== Rpl23a Rpl23a protein, Cricetulus griseus [G3IGI0] ==

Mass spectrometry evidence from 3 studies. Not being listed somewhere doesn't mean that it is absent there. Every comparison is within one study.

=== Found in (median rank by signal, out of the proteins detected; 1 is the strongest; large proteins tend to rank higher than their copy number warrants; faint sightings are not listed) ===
CHO-K1 cells: rank 59 of 700 (2 studies, 25 to 93)
CHO cells: rank 240 of 1100 (1 study)

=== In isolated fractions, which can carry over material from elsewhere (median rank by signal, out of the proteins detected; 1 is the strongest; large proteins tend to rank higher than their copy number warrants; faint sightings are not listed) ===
CHO-K1 cells, microvesicles: rank 68 of 300 (1 study)

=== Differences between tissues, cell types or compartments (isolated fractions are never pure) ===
small extracellular vesicles vs microvesicles, logarithmic phase [Cricetulus griseus CHO-K1 cells]: 2.5x lower (n=2)
small extracellular vesicles vs microvesicles, late death phase [Cricetulus griseus CHO-K1 cells]: 7.4x lower (n=2)